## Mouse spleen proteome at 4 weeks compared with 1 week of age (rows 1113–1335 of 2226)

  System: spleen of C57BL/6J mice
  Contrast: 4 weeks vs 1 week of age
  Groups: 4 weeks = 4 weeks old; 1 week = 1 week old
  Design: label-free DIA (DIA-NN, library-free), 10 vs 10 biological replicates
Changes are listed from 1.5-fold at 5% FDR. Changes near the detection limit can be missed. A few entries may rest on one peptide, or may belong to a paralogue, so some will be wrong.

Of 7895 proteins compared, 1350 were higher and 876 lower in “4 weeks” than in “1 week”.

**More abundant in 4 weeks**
  Akr1b1, Aldo-keto reductase family 1 member B1 [2.2x, 10/10 agree]
  Napsa, Napsin-A [2.2x, 10/10 agree]
  Gmip, GEM-interacting protein [2.2x, 10/10 agree]
  Serpinb6b, NK13 [2.2x, 10/10 agree]
  Clec3b, Tetranectin [2.2x, 10/10 agree]
  Mpeg1, Macrophage-expressed gene 1 protein [2.2x, 10/10 agree]
  Vwf, von Willebrand factor [2.2x, 10/10 agree]
  Pgap1, GPI inositol-deacylase [2.2x, 10/10 agree]
  Ccdc88b, Coiled-coil domain-containing protein 88B [2.2x, 10/10 agree]
  Arhgap32, Rho GTPase-activating protein 32 [2.2x, 9/10 agree]
  Fbxo40, F-box only protein 40 [2.2x, 8/8 agree]
  Exoc3l4, Exocyst complex component 3-like protein 4 [2.2x, 10/10 agree]
  Cibar2, CBY1-interacting BAR domain-containing protein 2 [2.2x, 10/10 agree]
  Naga, Alpha-N-acetylgalactosaminidase [2.2x, 10/10 agree]
  Pirb, Paired immunoglobulin-like receptor B [2.2x, 10/10 agree]
  Sim1, Single-minded homolog 1 [2.2x, 10/10 agree]
  Ppp1r11, E3 ubiquitin-protein ligase PPP1R11 [2.2x, 10/10 agree]
  Cbr3, Carbonyl reductase [NADPH] 3 [2.2x, 10/10 agree]
  9930111J21Rik1, RIKEN cDNA 9930111J21 gene 1 [2.2x, 10/10 agree]
  Vtn, Vitronectin [2.2x, 10/10 agree]
  Coro1b, Coronin-1B [2.1x, 10/10 agree]
  Dock10, Dedicator of cytokinesis protein 10 [2.1x, 10/10 agree]
  Rin3, Ras and Rab interactor 3 [2.1x, 10/10 agree]
  Them6, Protein THEM6 [2.1x, 10/10 agree]
  Ada, Adenosine deaminase [2.1x, 10/10 agree]
  Vav1, Proto-oncogene vav [2.1x, 10/10 agree]
  Trim14, Tripartite motif-containing protein 14 [2.1x, 10/10 agree]
  Palld, Palladin [2.1x, 10/10 agree]
  Myl3, Myosin light chain 3 [2.1x, 10/10 agree]
  Rgs14, Regulator of G-protein signaling 14 [2.1x, 10/10 agree]
  Tns2, Tensin-2 [2.1x, 10/10 agree]
  Gpd1, Glycerol-3-phosphate dehydrogenase [NAD(+)], cytoplasmic [2.1x, 10/10 agree]
  Inpp5d, Phosphatidylinositol 3,4,5-trisphosphate 5-phosphatase 1 [2.1x, 10/10 agree]
  Aldh3a1, Aldehyde dehydrogenase, dimeric NADP-preferring [2.1x, 9/10 agree]
  Foxo1, Forkhead box protein O1 [2.1x, 10/10 agree]
  Ets1, Protein C-ets-1 [2.1x, 10/10 agree]
  Rcsd1, CapZ-interacting protein [2.1x, 10/10 agree]
  Lrch4, Leucine-rich repeat and calponin homology domain-containing protein 4 [2.1x, 10/10 agree]
  Cobll1, Cordon-bleu protein-like 1 [2.1x, 10/10 agree]
  Ndrg1, Protein NDRG1 [2.1x, 10/10 agree]
  Lipa, Lysosomal acid lipase/cholesteryl ester hydrolase [2.1x, 10/10 agree]
  Tubb1, Tubulin beta-1 chain [2.1x, 10/10 agree]
  Actr2, Actin-related protein 2 [2.1x, 10/10 agree]
  Hspa12a, Heat shock 70 kDa protein 12A [2.1x, 10/10 agree]
  Pold4, DNA polymerase delta subunit 4 [2.1x, 10/10 agree]
  Epn3, Epsin-3 [2.1x, 10/10 agree]
  Sorbs2, Sorbin and SH3 domain-containing protein 2 [2.1x, 10/10 agree]
  Cyba, Cytochrome b-245 light chain [2.1x, 10/10 agree]
  H2-M3, Histocompatibility 2, M region locus 3 [2.1x, 10/10 agree]
  Tmem176b, Transmembrane protein 176B [2.1x, 10/10 agree]
  Rusc1, AP-4 complex accessory subunit RUSC1 [2.1x, 10/10 agree]
  Cbfb, Core-binding factor subunit beta [2.1x, 10/10 agree]
  Pou2f2, POU domain, class 2, transcription factor 2 [2.1x, 10/10 agree]
  Gng10, Guanine nucleotide-binding protein G(I)/G(S)/G(O) subunit gamma-10 [2.1x, 9/9 agree]
  Galt, Galactose-1-phosphate uridylyltransferase [2.1x, 10/10 agree]
  C1ra, Complement C1r-A subcomponent [2.1x, 10/10 agree]
  Slc44a2, Choline transporter-like protein 2 [2.1x, 10/10 agree]
  Osbpl5, Oxysterol-binding protein-related protein 5 [2.1x, 10/10 agree]
  Lims2, LIM and senescent cell antigen-like-containing domain protein 2 [2.1x, 10/10 agree]
  Glb1, Beta-galactosidase [2.1x, 10/10 agree]
  Acox3, Peroxisomal acyl-coenzyme A oxidase 3 [2.1x, 10/10 agree]
  Fli1, Friend leukemia integration 1 transcription factor [2.1x, 10/10 agree]
  Lipe, Hormone-sensitive lipase [2.1x, 10/10 agree]
  Col20a1, Collagen alpha-1(XX) chain [2.1x, 10/10 agree]
  Nherf1, Na(+)/H(+) exchange regulatory cofactor NHE-RF1 [2.1x, 10/10 agree]
  Rasa3, Ras GTPase-activating protein 3 [2.1x, 10/10 agree]
  Cyth4, Cytohesin-4 [2.1x, 10/10 agree]
  Msn, Moesin [2.1x, 10/10 agree]
  Prkd2, Serine/threonine-protein kinase D2 [2.1x, 10/10 agree]
  Hide1, Protein HIDE1 [2.1x, 10/10 agree]
  S100a6, Protein S100-A6 [2.1x, 10/10 agree]
  Ctps2, CTP synthase 2 [2.1x, 10/10 agree]
  Rab6b, Ras-related protein Rab-6B [2.1x, 8/8 agree]
  Arpc2, Actin-related protein 2/3 complex subunit 2 [2.1x, 10/10 agree]
  Ivd, Isovaleryl-CoA dehydrogenase, mitochondrial [2.1x, 10/10 agree]
  Gdpd2, Glycerophosphoinositol inositolphosphodiesterase GDPD2 [2.1x, 10/10 agree]
  Hspa2, Heat shock-related 70 kDa protein 2 [2.1x, 10/10 agree]
  Arpc3, Actin-related protein 2/3 complex subunit 3 [2.1x, 10/10 agree]
  Rab4b, Ras-related protein Rab-4B [2.1x, 10/10 agree]
  Ugt1a6, UDP-glucuronosyltransferase 1A6 [2.1x, 10/10 agree]
  Lpgat1, Acyl-CoA:lysophosphatidylglycerol acyltransferase 1 [2.1x, 10/10 agree]
  Stard5, StAR-related lipid transfer protein 5 [2.1x, 10/10 agree]
  Stk4, Serine/threonine-protein kinase 4 [2.1x, 10/10 agree]
  Map4k2, Mitogen-activated protein kinase kinase kinase kinase 2 [2.1x, 10/10 agree]
  Nampt, Nicotinamide phosphoribosyltransferase [2x, 10/10 agree]
  Psme1, Proteasome activator complex subunit 1 [2x, 10/10 agree]
  Pfkfb3, 6-phosphofructo-2-kinase/fructose-2, 6-biphosphatase 3 splice variant 2 [2x, 10/10 agree]
  Tmem254, Transmembrane protein 254 [2x, 9/10 agree]
  Stx7, Syntaxin-7 [2x, 10/10 agree]
  Itpkb, Kinase [2x, 10/10 agree]
  Cyld, Ubiquitin carboxyl-terminal hydrolase CYLD [2x, 10/10 agree]
  Vav2, Guanine nucleotide exchange factor VAV2 [2x, 10/10 agree]
  Lbh, Protein LBH [2x, 10/10 agree]
  Fbxo4, F-box only protein 4 [2x, 10/10 agree]
  Arpc5, Actin-related protein 2/3 complex subunit 5 [2x, 10/10 agree]
  Fgl2, Fibroleukin [2x, 9/9 agree]
  Arpc4, Actin-related protein 2/3 complex subunit 4 [2x, 10/10 agree]
  Gstm2, Glutathione S-transferase Mu 2 [2x, 10/10 agree]
  Serpina3n, Serine protease inhibitor A3N [2x, 10/10 agree]
  Paxx, Protein PAXX [2x, 9/9 agree]
  Tlr7, Toll-like receptor 7 [2x, 10/10 agree]
  Cox7c, Cytochrome c oxidase subunit 7C, mitochondrial [2x, 10/10 agree]
  Chn1, N-chimaerin [2x, 6/6 agree]
  Prkg1, cGMP-dependent protein kinase 1 [2x, 10/10 agree]
  Map4k1, Mitogen-activated protein kinase kinase kinase kinase 1 [2x, 10/10 agree]
  Gnaz, Guanine nucleotide-binding protein G(z) subunit alpha [2x, 10/10 agree]
  Cmtm7, CKLF-like MARVEL transmembrane domain-containing protein 7 [2x, 10/10 agree]
  Bin2, Bridging integrator 2 [2x, 10/10 agree]
  Nudt8, Mitochondrial coenzyme A diphosphatase NUDT8 [2x, 5/5 agree]
  Mboat7, Membrane-bound acylglycerophosphatidylinositol O-acyltransferase MBOAT7 [2x, 10/10 agree]
  Iqgap1, Ras GTPase-activating-like protein IQGAP1 [2x, 10/10 agree]

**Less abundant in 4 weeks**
  Tti2, TELO2-interacting protein 2 [1.7x, 7/7 agree]
  Mgam, Maltase-glucoamylase [1.7x, 10/10 agree]
  Dpcd, Protein DPCD [1.7x, 10/10 agree]
  Atp13a3, Polyamine-transporting ATPase 13A3 [1.7x, 6/6 agree]
  Tmc6, Transmembrane channel-like protein 6 [1.7x, 10/10 agree]
  Abcc9, ATP-binding cassette sub-family C member 9 [1.7x, 4/4 agree]
  H2ac20/Hist2h2aa1, Histone H2A type 2-C [1.7x, 9/10 agree]
  Xpo4, Exportin-4 [1.7x, 10/10 agree]
  Smn1, Survival motor neuron protein [1.7x, 10/10 agree]
  Fbxo42, F-box only protein 42 [1.7x, 9/9 agree]
  Rif1, Telomere-associated protein RIF1 [1.7x, 10/10 agree]
  Herc2, E3 ubiquitin-protein ligase HERC2 [1.7x, 10/10 agree]
  Nudt4, Diphosphoinositol polyphosphate phosphohydrolase 2 [1.7x, 10/10 agree]
  Clspn, Claspin [1.7x, 7/7 agree]
  Slx9, Ribosome biogenesis protein SLX9 homolog [1.7x, 10/10 agree]
  P3h1, Prolyl 3-hydroxylase 1 [1.7x, 10/10 agree]
  Drosha, Ribonuclease 3 [1.7x, 10/10 agree]
  Rfc3, Replication factor C subunit 3 [1.7x, 10/10 agree]
  Gpc6, Glypican-6 [1.7x, 6/6 agree]
  Gpatch1, G patch domain-containing protein 1 [1.7x, 5/6 agree]
  Kdm3a, Lysine-specific demethylase 3A [1.7x, 10/10 agree]
  Slc9a8, Sodium/hydrogen exchanger 8 [1.7x, 5/6 agree]
  Itga5, Integrin alpha-5 [1.7x, 10/10 agree]
  Iap, IgE-binding protein [1.7x, 10/10 agree]
  Ybx3, Y-box-binding protein 3 [1.7x, 10/10 agree]
  Fzd7, Frizzled-7 [1.7x, 7/7 agree]
  Ntmt1, N-terminal Xaa-Pro-Lys N-methyltransferase 1 [1.7x, 10/10 agree]
  Caprin1, Caprin-1 [1.7x, 10/10 agree]
  Wdr12, Ribosome biogenesis protein WDR12 [1.7x, 10/10 agree]
  Psmb6, Proteasome subunit beta type-6 [1.7x, 10/10 agree]
  Apol8, Apolipoprotein L 8 [1.7x, 10/10 agree]
  Stk16, Serine/threonine-protein kinase 16 [1.7x, 8/8 agree]
  Akap1, A-kinase anchor protein 1, mitochondrial [1.7x, 10/10 agree]
  Tjp1, Tight junction protein 1 [1.7x, 10/10 agree]
  Suv39h1, Histone-lysine N-methyltransferase SUV39H1 [1.7x, 10/10 agree]
  Cdk2, Cyclin-dependent kinase 2 [1.7x, 10/10 agree]
  Tnfaip2, Tumor necrosis factor alpha-induced protein 2 [1.7x, 9/9 agree]
  Mtcl2, Microtubule cross-linking factor 2 [1.7x, 7/8 agree]
  Trim10, Tripartite motif-containing protein 10 [1.7x, 9/10 agree]
  Tfdp2, Transcription factor Dp-2 [1.7x, 8/8 agree]
  Brd7, Bromodomain-containing protein 7 [1.7x, 10/10 agree]
  Stx2, Syntaxin-2 [1.7x, 10/10 agree]
  Ubr7, Putative E3 ubiquitin-protein ligase UBR7 [1.7x, 10/10 agree]
  Cib1, Calcium and integrin-binding protein 1 [1.7x, 9/9 agree]
  Gpx7, Glutathione peroxidase 7 [1.7x, 10/10 agree]
  Slc7a1, High affinity cationic amino acid transporter 1 [1.7x, 10/10 agree]
  Dapk2, Death-associated protein kinase 2 [1.7x, 9/10 agree]
  Acp1, Low molecular weight phosphotyrosine protein phosphatase [1.7x, 10/10 agree]
  Edrf1, Erythroid differentiation-related factor 1 [1.7x, 9/10 agree]
  Lyar, Cell growth-regulating nucleolar protein [1.7x, 10/10 agree]
  Uqcc5, Ubiquinol-cytochrome c reductase complex assembly factor 5 [1.7x, 10/10 agree]
  Btaf1, B-TFIID TATA-box-binding protein-associated factor 1 [1.7x, 10/10 agree]
  Esf1, ESF1 homolog [1.7x, 10/10 agree]
  Map3k20, Mitogen-activated protein kinase kinase kinase 20 [1.7x, 10/10 agree]
  Bnip3l, BCL2/adenovirus E1B 19 kDa protein-interacting protein 3-like [1.7x, 9/10 agree]
  Pi4k2b, Phosphatidylinositol 4-kinase type 2-beta [1.7x, 8/8 agree]
  Cmss1, Protein CMSS1 [1.7x, 10/10 agree]
  Nanp, N-acylneuraminate-9-phosphatase [1.7x, 10/10 agree]
  Zfpm1, Zinc finger protein ZFPM1 [1.7x, 10/10 agree]
  Gmps, GMP synthase [glutamine-hydrolyzing] [1.7x, 10/10 agree]
  Pole3, DNA polymerase epsilon subunit 3 [1.7x, 10/10 agree]
  Ptk7, Inactive tyrosine-protein kinase 7 [1.7x, 10/10 agree]
  Cdca3, Cell division cycle-associated protein 3 [1.7x, 9/9 agree]
  Pomp, Proteasome maturation protein [1.7x, 10/10 agree]
  Proser1, Proline and serine-rich protein 1 [1.7x, 9/9 agree]
  Eapp, E2F-associated phosphoprotein [1.7x, 9/9 agree]
  Ezh2, Histone-lysine N-methyltransferase EZH2 [1.7x, 10/10 agree]
  Rnaseh2a, Ribonuclease H2 subunit A [1.7x, 10/10 agree]
  Cdc123, Translation initiation factor eIF2 assembly protein [1.7x, 10/10 agree]
  Pck2, Phosphoenolpyruvate carboxykinase [GTP], mitochondrial [1.7x, 10/10 agree]
  Ttc4, Tetratricopeptide repeat protein 4 [1.7x, 10/10 agree]
  Rfc1, Replication factor C subunit 1 [1.7x, 10/10 agree]
  Fsaf1, 40S small subunit processome assembly factor 1 [1.7x, 10/10 agree]
  Fam76a, Protein FAM76A [1.7x, 10/10 agree]
  Malsu1, Mitochondrial assembly of ribosomal large subunit protein 1 [1.7x, 5/5 agree]
  Eny2, Transcription and mRNA export factor ENY2 [1.7x, 10/10 agree]
  Tcf12, Transcription factor 12 [1.7x, 10/10 agree]
  Mllt10, Protein AF-10 [1.7x, 10/10 agree]
  Btf3, Transcription factor BTF3 [1.7x, 10/10 agree]
  Stom, Stomatin [1.7x, 10/10 agree]
  H1f10, H1 histone family, member X [1.7x, 10/10 agree]
  Adissp, Adipose-secreted signaling protein [1.7x, 10/10 agree]
  Pus7, Pseudouridylate synthase 7 homolog [1.7x, 10/10 agree]
  Prmt7, Protein arginine N-methyltransferase 7 [1.7x, 10/10 agree]
  L2hgdh, L-2-hydroxyglutarate dehydrogenase, mitochondrial [1.7x, 10/10 agree]
  Art4, Ecto-ADP-ribosyltransferase 4 [1.7x, 10/10 agree]
  Vmp1, Vacuole membrane protein 1 [1.7x, 10/10 agree]
  Bsg, Basigin [1.7x, 10/10 agree]
  Fem1b, Protein fem-1 homolog B [1.7x, 8/8 agree]
  Prrc2b, Protein PRRC2B [1.7x, 9/10 agree]
  Erg, Transcriptional regulator ERG [1.7x, 10/10 agree]
  Tlk1, Serine/threonine-protein kinase tousled-like 1 [1.7x, 10/10 agree]
  Anapc16, Anaphase-promoting complex subunit 16 [1.7x, 5/5 agree]
  Cad, Multifunctional protein CAD [1.7x, 10/10 agree]
  Fer1l6, Fer-1-like 6 (C. elegans) [1.7x, 10/10 agree]
  Cdc34, Ubiquitin-conjugating enzyme E2 R1 [1.7x, 10/10 agree]
  Sdhaf2, Succinate dehydrogenase assembly factor 2, mitochondrial [1.7x, 10/10 agree]
  Nudt9, ADP-ribose pyrophosphatase, mitochondrial [1.7x, 10/10 agree]
  Uck2, Uridine-cytidine kinase 2 [1.7x, 10/10 agree]
  Ttf2, Transcription termination factor 2 [1.7x, 10/10 agree]
  Casp3, Caspase-3 [1.7x, 10/10 agree]
  Reep4, Receptor expression-enhancing protein 4 [1.7x, 10/10 agree]
  Coa5, Cytochrome c oxidase assembly factor 5 [1.7x, 10/10 agree]
  Mpp7, MAGUK p55 subfamily member 7 [1.7x, 10/10 agree]
  Ppp2r1b, Serine/threonine-protein phosphatase 2A 65 kDa regulatory subunit A beta isoform [1.6x, 10/10 agree]
  Naca, Nascent polypeptide-associated complex subunit alpha, muscle-specific form [1.6x, 10/10 agree]
  Cir1, Corepressor interacting with RBPJ 1 [1.6x, 10/10 agree]
  Dgcr8, Microprocessor complex subunit DGCR8 [1.6x, 10/10 agree]
  Afmid, Kynurenine formamidase [1.6x, 4/4 agree]
  Cxcr4, C-X-C chemokine receptor type 4 [1.6x, 9/10 agree]
  Rttn, Rotatin [1.6x, 9/9 agree]
  Rangap1, Ran GTPase-activating protein 1 [1.6x, 10/10 agree]